**RASD1 – Dexamethasone-induced Ras-related protein 1 in Homo sapiens**

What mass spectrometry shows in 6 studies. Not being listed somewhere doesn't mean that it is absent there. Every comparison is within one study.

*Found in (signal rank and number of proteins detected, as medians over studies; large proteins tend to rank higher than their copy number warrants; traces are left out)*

  pancreatic islets	rank 4600 of 6900 (1 study)

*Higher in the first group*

  elesclomol with CuCl2 vs vehicle (DMSO) — human HT-1080 fibrosarcoma cells — 13× (n=3)
  10 mM FAC vs untreated — human Huh7 hepatoma cells — 1.8× (n=4)
  10 mM FAC with copper vs untreated — human Huh7 hepatoma cells — 2.9× (n=4)
  10 mM FAC with copper vs 10 mM FAC alone — human Huh7 hepatoma cells — 1.6× (n=4)
  8 uM Bortezomib (4 h) vs untreated, proliferative cells — human IMR90 lung fibroblasts — quantified only in Prolif. + Bortezomib (n=4)
  8 uM Bortezomib (4 h) vs untreated, senescent cells — human IMR90 lung fibroblasts — quantified only in Senescent + Bortezomib (n=4)

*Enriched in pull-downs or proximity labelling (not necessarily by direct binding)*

  KRAS G12D PhastID pull-down vs no-bait control — PhastID proximity-labeling streptavidin pull-downs from human A549 cells — 6.7× (n=3)

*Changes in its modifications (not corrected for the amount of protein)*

  S210 phosphorylation (Q9Y272): 10% serum (10 min) vs untreated — human cardiac myocytes (HCM) in culture — 13× lower (n=4)
  S210 phosphorylation (Q9Y272): 10% serum (10 min) vs untreated — human ML-1 cells — 2.7× higher (n=4)